== Hydroxytryptophan ==

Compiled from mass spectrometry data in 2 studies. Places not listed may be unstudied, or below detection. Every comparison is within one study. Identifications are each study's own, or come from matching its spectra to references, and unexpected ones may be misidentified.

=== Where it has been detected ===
- urine (Homo sapiens)	1 study
- clear cell renal cell carcinoma (Homo sapiens)	1 study
- kidney (Homo sapiens)	1 study